# Soluble proteome of Haloferax volcanii grown in minimal medium with normal iron (rows 1–224 of 2248)

Haloferax volcanii is a salt-loving archaeon used as a model for haloarchaeal biology. Cells of strain H119, a DS2 derivative that lacks plasmid pHV2 and three marker genes, were grown aerobically at 45 °C in high-salt minimal medium with the standard ferrous sulfate supplement and harvested in exponential phase. After sonication, membranes were pelleted by ultracentrifugation, and the remaining supernatant is the soluble fraction analysed here.

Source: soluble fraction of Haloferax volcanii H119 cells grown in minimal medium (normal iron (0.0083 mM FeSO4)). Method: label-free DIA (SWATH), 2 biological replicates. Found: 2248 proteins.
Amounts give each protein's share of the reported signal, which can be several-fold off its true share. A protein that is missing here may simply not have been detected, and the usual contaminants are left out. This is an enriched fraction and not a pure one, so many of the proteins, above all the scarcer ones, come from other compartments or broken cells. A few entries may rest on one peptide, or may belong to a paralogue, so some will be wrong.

Rank	Gene	Protein id	Protein	Abundance (%)
1	sod1	Q03300	Superoxide dismutase [Mn] 1	1.9
2	glnA	P43386	Glutamine synthetase	1.8
3	tef1a1	HVO_0359	translation elongation factor aEF-1 alpha / peptide chain release factor aRF-3	1.7
4	cct1	O30561	Thermosome subunit 1	1.6
5	HVO_0196	HVO_0196	DUF1931 domain protein	1.6
6	tef2	HVO_0356	translation elongation factor aEF-2	1.3
7	HVO_0744	HVO_0744	homolog to carboxylate-amine ligase	1.2
8	tssA	D4GYM0	Putative thiosulfate sulfurtransferase	1.2
9	tef5A	HVO_2300	translation elongation factor aEF-5A	1
10	dpsA1	HVO_0536	ferritin DpsA	0.95
11	ridA1	HVO_0459	enamine/imine deaminase	0.92
12	sufC	HVO_0859	Fe-S cluster assembly ATPase SufC	0.79
13	cct2	O30560	Thermosome subunit 2	0.7
14	glyA1	HVO_2862	serine hydroxymethyltransferase	0.67
15	aspS	HVO_0677	aspartate--tRNA(Asp/Asn(ligase)	0.63
16	HVO_1481	HVO_1481	UspA domain protein	0.61
17	HVO_1289	D4GXC5	Uncharacterized protein HVO_1289	0.61
18	cct3	Q9HHA2	Thermosome subunit 3	0.6
19	rpl16	HVO_0484	50S ribosomal protein L16	0.57
20	metE1	HVO_2742	5-methyltetrahydropteroyltriglutamate--homocysteine S-methyltransferase (methionine synthase II	0.52
21	rps13	HVO_2784	30S ribosomal protein S13	0.51
22	serA3	HVO_2968	D-3-phosphoglycerate dehydrogenase	0.48
23	dnaK	HVO_1590	Hsp70-type molecular chaperone DnaK	0.48
24	atpA	Q48332	A-type ATP synthase subunit A	0.48
25	ppsA	HVO_0812	phosphoenolpyruvate synthase	0.47
26	leuA2	HVO_1510	2-isopropylmalate synthase	0.46
27	icd	D4GU92	Isocitrate dehydrogenase [NADP]	0.45
28	rpl30	HVO_2543	50S ribosomal protein L30	0.44
29	rps2	HVO_2773	30S ribosomal protein S2	0.44
30	rps4e	HVO_2552	30S ribosomal protein S4e	0.44
31	metY2	HVO_2997	O-acetylhomoserine aminocarboxypropyltransferase (methionine synthase	0.44
32	sufB2	HVO_0861	SufB domain protein	0.43
33	HVO_2889	HVO_2889	DHH/RecJ family phosphoesterase	0.43
34	HVO_1708	HVO_1708	Uncharacterized protein	0.43
35	HVO_0743	HVO_0743	probable phosphodiesterase	0.42
36	atpB	Q48333	A-type ATP synthase subunit B	0.42
37	rpl18e	HVO_2779	50S ribosomal protein L18e	0.41
38	lysC	HVO_0008	aspartate kinase	0.4
39	argG	HVO_0049	argininosuccinate synthase	0.39
40	rpl31e	HVO_0116	50S ribosomal protein L31e	0.38
41	HVO_2975	HVO_2975	DUF8052 domain-containing protein	0.38
42	sufB1	HVO_0860	SufB domain protein	0.37
43	rps9	HVO_2777	30S ribosomal protein S9	0.37
44	dhaL	HVO_1545	phosphoenolpyruvate--dihydroxyacetone phosphotransferase subunit DhaL	0.36
45	pcnA	HVO_0175	DNA polymerase sliding clamp	0.36
46	trxB6	HVO_A0472	oxidoreductase (homolog to thioredoxin-disulfide reductase	0.36
47	citB1	HVO_1955	aconitate hydratase	0.35
48	HVO_0240	HVO_0240	Lrp/AsnC family transcription regulator	0.35
49	rpl1	P41199	Large ribosomal subunit protein uL1	0.33
50	HVO_0871	HVO_0871	conserved hypothetical protein (nonfunctional)	0.33
51	porB	HVO_1304	pyruvate--ferredoxin oxidoreductase beta subunit	0.32
52	psmA1	Q9V2V6	Proteasome subunit alpha 1	0.32
53	sucD	HVO_2464	succinate--CoA ligase (ADP-forming) alpha subunit	0.32
54	HVO_0214	HVO_0214	L-lactate dehydrogenase	0.32
55	HVO_2384	HVO_2384	CBS domain protein	0.31
56	rpl24	HVO_2553	50S ribosomal protein L24	0.3
57	ilvE	HVO_0329	branched-chain amino acid aminotransferase	0.3
58	ilvC	HVO_1506	ketol-acid reductoisomerase	0.3
59	rpl19e	HVO_2546	50S ribosomal protein L19e	0.29
60	rps1e	HVO_1145	30S ribosomal protein S1e	0.29
61	HVO_1332	HVO_1332	Uncharacterized protein	0.27
62	HVO_2509	HVO_2509	sensor box histidine kinase	0.27
63	mtfK2	HVO_1637	FKBP-type peptidylprolyl isomerase	0.27
64	rps4	HVO_2783	30S ribosomal protein S4	0.27
65	eno	HVO_2774	enolase	0.26
66	HVO_2029	HVO_2029	Lrp/AsnC family transcription regulator	0.26
67	dppA1	HVO_0062	ABC-type transport system periplasmic substrate-binding protein (probable substrate dipeptide/oligopeptide	0.25
68	mat	HVO_1649	S-adenosylmethionine synthase	0.25
69	rps11	HVO_2782	30S ribosomal protein S11	0.25
70	nirA1	HVO_1788	probable sulfite/nitrite reductase (ferredoxin	0.25
71	rps8e	HVO_2373	30S ribosomal protein S8e	0.25
72	HVO_1080	HVO_1080	Uncharacterized protein	0.25
73	rpl21e	HVO_2749	50S ribosomal protein L21e	0.25
74	HVO_0999	HVO_0999	DRTGG domain protein	0.24
75	HVO_0204	HVO_0204	sensor box histidine kinase	0.24
76	rpl10	P41198	Large ribosomal subunit protein uL10	0.24
77	pfpI	HVO_1287	protein deglycase PfpI	0.24
78	sucC	HVO_2465	succinate--CoA ligase (ADP-forming) beta subunit	0.24
79	gfcR	Q8NKQ2	Transcriptional regulator GfcR	0.24
80	rpl11	P41200	Large ribosomal subunit protein uL11	0.23
81	HVO_2584	HVO_2584	Uncharacterized protein	0.23
82	rps10a	HVO_0360	30S ribosomal protein S10a	0.23
83	rpl3	HVO_2564	50S ribosomal protein L3	0.23
84	tssA2	HVO_0024	rhodanese domain protein	0.22
85	rpl2	HVO_2561	50S ribosomal protein L2	0.22
86	rpl15e	HVO_0561	50S ribosomal protein L15e	0.22
87	purA	HVO_1132	adenylosuccinate synthase	0.21
88	pheA	HVO_0449	prephenate dehydratase	0.21
89	pmm2	HVO_0199	phosphohexomutase (phosphoglucomutase / phosphomannomutase	0.21
90	rps5	HVO_2544	30S ribosomal protein S5	0.21
91	mdh	Q9P9L2	Malate dehydrogenase	0.21
92	tif2c	HVO_1901	translation initiation factor aIF-2 gamma subunit	0.2
93	rpl4	HVO_2563	50S ribosomal protein L4	0.2
94	graD1	HVO_1076	sugar nucleotidyltransferase	0.2
95	aldH2	HVO_1189	aldehyde dehydrogenase	0.2
96	rps7	HVO_0354	30S ribosomal protein S7	0.2
97	porA	HVO_1305	pyruvate--ferredoxin oxidoreductase alpha subunit	0.2
98	rpl5	P50559	Large ribosomal subunit protein uL5	0.19
99	korA	HVO_0888	oxoglutarate--ferredoxin oxidoreductase alpha subunit	0.19
100	glpK	D4GYI5	Glycerol kinase	0.19
101	npdG	HVO_0433	F420H2:NADP oxidoreductase	0.19
102	HVO_B0376	HVO_B0376	probable oxidoreductase (aldo-keto reductase family protein)	0.19
103	HVO_2690	HVO_2690	GFO family oxidoreductase	0.19
104	metE2	HVO_2743	5-methyltetrahydropteroyltriglutamate--homocysteine S-methyltransferase (methionine synthase II	0.18
105	HVO_A0304	HVO_A0304	homolog to thermosome	0.18
106	argB	HVO_0044	probable	0.18
107	fdx	HVO_2995	ferredoxin (2Fe-2S	0.18
108	rpl14	HVO_2554	50S ribosomal protein L14	0.18
109	rpoB2	HVO_0347	DNA-directed RNA polymerase subunit B''	0.18
110	leuA1	HVO_0644	2-isopropylmalate synthase / (R)-citramalate synthase	0.18
111	pepB3	HVO_0477	aminopeptidase (homolog to leucyl aminopeptidase / aminopeptidase T	0.17
112	citZ	D4GS06	Citrate synthase	0.17
113	thrS	HVO_1684	threonine--tRNA ligase	0.17
114	guaAb	HVO_2625	GMP synthase (glutamine-hydrolyzing) subunit B	0.17
115	HVO_0357	HVO_0357	ACT domain protein	0.17
116	cad	HVO_2309	probable pterin-4-alpha-carbinolamine dehydratase	0.17
117	purD	HVO_1657	phosphoribosylamine--glycine ligase	0.17
118	aspC3	HVO_0973	pyridoxal phosphate-dependent aminotransferase	0.17
119	nosF	HVO_0891	ABC-type transport system ATP-binding protein (probable substrate copper	0.17
120	HVO_1198	HVO_1198	UspA domain protein	0.17
121	rps12	HVO_0353	30S ribosomal protein S12	0.17
122	acdA	HVO_1000	acetate--CoA ligase (ADP-forming	0.17
123	dppA4	HVO_2126	ABC-type transport system periplasmic substrate-binding protein (probable substrate dipeptide/oligopeptide	0.16
124	rpoD	HVO_2781	DNA-directed RNA polymerase subunit D	0.16
125	ipp	D4GT97	Inorganic pyrophosphatase	0.16
126	agl12	D4GU72	Low-salt glycan biosynthesis protein Agl12	0.16
127	HVO_0600	HVO_0600	ACT domain protein	0.16
128	tpiA1	HVO_1300	triosephosphate isomerase	0.16
129	alaS2	HVO_2717	alanine--tRNA ligase	0.16
130	HVO_0960	HVO_0960	probable oxidoreductase (aldo-keto reductase family protein)	0.16
131	leuC	Q7ZAG7	3-isopropylmalate dehydratase large subunit	0.16
132	tnaA	HVO_0009	tryptophanase	0.16
133	agl11	D4GU70	Low-salt glycan biosynthesis nucleotidyltransferase Agl11	0.16
134	rpl18	P50563	Large ribosomal subunit protein uL18	0.16
135	nrdJ	HVO_2452	ribonucleoside-diphosphate reductase, adenosylcobalamin-dependent	0.16
136	rps15	HVO_1148	30S ribosomal protein S15	0.16
137	ribH	HVO_0974	6,7-dimethyl-8-ribityllumazine synthase	0.16
138	csg	P25062	Cell surface glycoprotein	0.16
139	tfeA	HVO_1174	transcription initiation factor TFE alpha subunit	0.15
140	gap2	HVO_0481	glyceraldehyde-3-phosphate dehydrogenase (NAD	0.15
141	gap1	HVO_0478	glyceraldehyde-3-phosphate dehydrogenase (NAD(P))phosphorylating	0.15
142	HVO_0330	HVO_0330	DUF502 family protein	0.15
143	argS	HVO_0324	arginine--tRNA ligase	0.15
144	HVO_1577	HVO_1577	DUF293 domain protein	0.15
145	ilvD	HVO_2646	dihydroxy-acid dehydratase	0.14
146	kdgK1	D4GSE6	2-dehydro-3-deoxygluconokinase/2-dehydro-3-deoxygalactonokinase	0.14
147	nadE	HVO_1878	NAD synthase, ammonia-dependent	0.14
148	metS	HVO_0809	methionine--tRNA ligase	0.14
149	rps19	HVO_2560	30S ribosomal protein S19	0.14
150	han	HVO_1018	Hef-associated 3' exonuclease Han	0.14
151	hom1	HVO_0358	homoserine dehydrogenase	0.14
152	HVO_2661	HVO_2661	pyridoxal phosphate-dependent aminotransferase	0.14
153	HVO_0017	HVO_0017	ATPase involved in flagella biogenesis	0.14
154	mvaD	D4GXZ3	Phosphomevalonate decarboxylase	0.14
155	argF	HVO_0041	ornithine carbamoyltransferase	0.14
156	tef1a2	HVO_2413	translation elongation factor aEF-1 alpha / peptide chain release factor aRF-3	0.14
157	HVO_1964	HVO_1964	PRC domain protein	0.13
158	cobN	HVO_B0050	ATP-dependent cobaltochelatase subunit CobN	0.13
159	HVO_1172	HVO_1172	GalE family epimerase/dehydratase	0.13
160	cas6	D4GQN4	CRISPR-associated endoribonuclease Cas6	0.13
161	rpoA1	HVO_0349	DNA-directed RNA polymerase subunit A'	0.13
162	gcvH	HVO_2403	glycine cleavage system protein H	0.13
163	argC	HVO_0045	probable	0.13
164	ilvB1	HVO_1508	acetolactate synthase large subunit	0.13
165	trxB2	HVO_1061	oxidoreductase (homolog to thioredoxin-disulfide reductase	0.13
166	tbp2	D4H071	TATA-box-binding protein 2	0.13
167	HVO_2706	HVO_2706	eIF-2B domain protein	0.13
168	sufS	D4GYV5	Cysteine desulfurase	0.13
169	HVO_2325	HVO_2325	Amphi-Trp domain-containing protein	0.13
170	rpl23	HVO_2562	50S ribosomal protein L23	0.13
171	purNH	HVO_1085	phosphoribosylglycinamide formyltransferase / phosphoribosylaminoimidazolecarboxamide formyltransferase	0.13
172	rpl24e	HVO_2739	50S ribosomal protein L24e	0.13
173	psmB	D4GYZ1	Proteasome subunit beta	0.13
174	mgsA	HVO_0876	methylglyoxal synthase	0.13
175	dapD	HVO_1099	2,3,4,5-tetrahydropyridine-2,6-dicarboxylate N-succinyltransferase	0.12
176	HVO_2425	HVO_2425	GNAT family acetyltransferase	0.12
177	HVO_2104	HVO_2104	phosphotransferase system component IIB	0.12
178	dhs1	HVO_2297	deoxyhypusine synthase	0.12
179	rpoL	HVO_1042	DNA-directed RNA polymerase subunit L	0.12
180	ilvA1	HVO_0464	threonine ammonia-lyase	0.12
181	rpoB1	HVO_0348	DNA-directed RNA polymerase subunit B'	0.12
182	HVO_0874	HVO_0874	zinc-dependent nuclease	0.12
183	rpl13	HVO_2778	50S ribosomal protein L13	0.12
184	znuB1	HVO_2399	ABC-type transport system permease protein (probable substrate zinc	0.12
185	guaB1	HVO_1273	inosine-5'-monophosphate dehydrogenase	0.12
186	rnj	HVO_2724	ribonuclease J	0.12
187	fba2	HVO_0790	2-amino-3,7-dideoxy-D-threo-hept-6-ulosonate synthase	0.12
188	hisH	HVO_0448	imidazole glycerol-phosphate synthase subunit HisH	0.12
189	ndk	HVO_2740	nucleoside-diphosphate kinase	0.12
190	purS	HVO_2189	phosphoribosylformylglycinamidine synthase subunit PurS	0.12
191	cirA	HVO_1212	KaiC-type circadian clock protein CirA	0.11
192	HVO_0401	HVO_0401	UspA domain protein	0.11
193	dppA11	HVO_B0082	ABC-type transport system periplasmic substrate-binding protein (probable substrate dipeptide/oligopeptide	0.11
194	katG	HVO_1778	catalase-peroxidase	0.11
195	pyrG	HVO_2624	CTP synthase	0.11
196	proC	HVO_1372	pyrroline-5-carboxylate reductase	0.11
197	spt5	HVO_0719	transcription elongation factor Spt5	0.11
198	radA	Q48328	DNA repair and recombination protein RadA	0.11
199	gatB	HVO_0684	aspartyl/glutamyl-tRNA(Asn/Gln) amidotransferase subunit B	0.11
200	purO	HVO_0011	inosine-5'-monophosphate cyclohydrolase, archaeal-type	0.11
201	gnaD	HVO_1488	D-gluconate dehydratase	0.11
202	korB	HVO_0887	oxoglutarate--ferredoxin oxidoreductase beta subunit	0.11
203	pgk	HVO_0480	phosphoglycerate kinase	0.11
204	iucC	HVO_B0041	siderophore biosynthesis protein IucC	0.11
205	carB	HVO_2361	carbamoyl-phosphate synthase (glutamine-hydrolyzing) large subunit	0.11
206	HVO_0055	HVO_0055	CBS domain protein	0.11
207	pdxS	HVO_2336	pyridoxal 5'-phosphate synthase subunit PdxS	0.11
208	ahcY	HVO_0167	adenosylhomocysteinase	0.11
209	rpoA2	HVO_0350	DNA-directed RNA polymerase subunit A''	0.11
210	dim2	HVO_0134	probable ribosome biogenesis protein Dim2	0.1
211	map	HVO_2600	methionine aminopeptidase	0.1
212	rps8	HVO_2549	30S ribosomal protein S8	0.1
213	cdc48b	HVO_2700	AAA-type ATPase (CDC48 subfamily	0.1
214	serS	HVO_1921	serine--tRNA ligase	0.1
215	amyA2	HVO_1710	glycoside hydrolase domain protein	0.1
216	HVO_1175	HVO_1175	DUF2110 family protein	0.1
217	gatE	HVO_2902	glutamyl-tRNA(Gln) amidotransferase subunit E	0.1
218	udp2	HVO_2614	uridine phosphorylase	0.1
219	sph2	HVO_B0118	Smc-like protein Sph2	0.1
220	rps17	HVO_2555	30S ribosomal protein S17	0.1
221	rps28e	HVO_2738	30S ribosomal protein S28e	0.1
222	fumC	HVO_2900	fumarate hydratase	0.099
223	HVO_2622	HVO_2622	probable oxidoreductase (aldo-keto reductase family protein)	0.098
224	HVO_1331	HVO_1331	ArsR family transcription regulator	0.097

Manganese superoxide dismutase, glutamine synthetase, translation elongation factors and the thermosome chaperonin subunits are among the most abundant soluble proteins. The Dps-type ferritin and components of the SUF iron–sulfur cluster assembly machinery (SufC, SufB) also rank high, reflecting iron storage and cofactor assembly in iron-replete cells.